## G0WJI4 (Aspartate-semialdehyde dehydrogenase), Glycine max

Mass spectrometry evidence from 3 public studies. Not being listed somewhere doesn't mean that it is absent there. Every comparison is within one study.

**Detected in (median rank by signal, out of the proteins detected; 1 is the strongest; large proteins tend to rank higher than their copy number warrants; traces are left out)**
  seed; #640 of 3500 (1 study)
  radicle; #1100 of 3100 (1 study)
  root; #3100 of 5500 (1 study)